**Sus scrofa ACTR1A (Alpha-centractin) [F2Z5G5]**

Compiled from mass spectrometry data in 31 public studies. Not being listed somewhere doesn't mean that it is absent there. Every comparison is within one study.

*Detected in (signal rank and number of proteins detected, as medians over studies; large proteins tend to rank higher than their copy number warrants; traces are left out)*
- small intestine submucosa [rank 200 of 1300 (1 study)]
- pancreas [rank 530 of 6900 (1 study)]
- monocyte-derived macrophages [rank 92 of 170 (1 study)]
- artery [rank 320 of 2100 (1 study)]
- pancreatic ductal organoids [rank 670 of 8300 (1 study)]
- monocyte-derived macrophages (Sus scrofa with Suid alphaherpesvirus 1) [rank 110 of 200 (1 study)]
- endometrium [rank 590 of 5100 (1 study)]
- left ventricle [rank 580 of 5000 (1 study)]
- lung [rank 550 of 4200 (2 studies, 440 to 660)]
- left atrium [rank 650 of 5200 (1 study)]
- breast [rank 430 of 2200 (1 study)]
- right atrium [rank 680 of 5200 (1 study)]
- lung upper lobe [rank 510 of 2900 (1 study)]
- right ventricle [rank 680 of 5000 (1 study)]
- jejunum [rank 560 of 3500 (1 study)]
- lung lower lobe [rank 540 of 3200 (1 study)]
- monocyte-derived macrophages (Sus scrofa with African swine fever virus) [rank 170 of 270 (1 study)]
- caudate nucleus [rank 740 of 5100 (1 study)]
- WSL cells [rank 690 of 3300 (2 studies, 390 to 980)]
- proximal colon [rank 720 of 3500 (1 study)]
- cerebral cortex [rank 920 of 4600 (1 study)]
- lung [rank 940 of 4600 (1 study)]
- airway leukocytes [rank 700 of 2400 (1 study)]
- vocal fold [rank 570 of 1600 (1 study)]
- heart left ventricle [rank 880 of 3500 (1 study)]
- longissimus dorsi muscle [rank 1100 of 5100 (1 study)]
- anterior pituitary cells [rank 1300 of 6400 (1 study)]
- glomerulus [rank 640 of 1400 (1 study)]
- cecum [rank 1100 of 3500 (1 study)]
- kidney [rank 1100 of 3300 (1 study)]
- heart [rank 920 of 2400 (1 study)]
- sperm [rank 800 of 1700 (1 study)]
- jejunum (Sus scrofa domesticus with Porcine epidemic diarrhea virus) [rank 720 of 1300 (1 study)]
- jejunum [rank 750 of 1300 (1 study)]
- sperm [rank 920 of 1800 (1 study)]
- skeletal muscle [rank 1300 of 3000 (1 study)]
- oocytes [rank 1100 of 1700 (1 study)]
- peripheral blood mononuclear cells [rank 1500 of 2800 (1 study)]
- stomach pylorus [rank 1600 of 3000 (1 study)]
- granulosa cells [rank 1800 of 3700 (2 studies, 1700 to 1900)]
- ileum [rank 1800 of 3300 (1 study)]
- liver [rank 2400 of 5600 (1 study)]
- distal colon [rank 1900 of 3200 (1 study)]
- duodenum [rank 2000 of 3500 (1 study)]

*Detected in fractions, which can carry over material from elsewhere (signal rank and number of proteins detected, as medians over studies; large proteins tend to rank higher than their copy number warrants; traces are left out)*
- breast, decellularized extracellular matrix [rank 210 of 1300 (1 study)]
- artery, decellularized extracellular matrix [rank 320 of 2400 (1 study)]

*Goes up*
- 6 months vs 0 months old, large-body Lijiang pigs — longissimus dorsi muscle of large-body Lijiang pigs — 1.6x (n=3)
- 6 months vs 0 months old, small-body Lijiang pigs — longissimus dorsi muscle of small-body Lijiang pigs — 1.6x (n=3)

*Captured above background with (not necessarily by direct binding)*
- CP204L-GFP pull-down vs GFP alone, both mock-infected — GFP-trap pull-downs from wild boar lung WSL cells stably expressing GFP or CP204L-GFP — 2.2x (n=3)
- VPS39-GFP pull-down vs GFP alone, uninfected — anti-GFP pull-downs from porcine WSL lung-derived cells expressing VPS39-GFP vs anti-GFP pull-downs from porcine WSL lung-derived cells expressing GFP — 4.9x (n=3)
- VPS39-GFP pull-down vs GFP alone, ASFV-infected — anti-GFP pull-downs from porcine WSL lung-derived cells expressing VPS39-GFP vs anti-GFP pull-downs from porcine WSL lung-derived cells expressing GFP — 4.3x (n=4)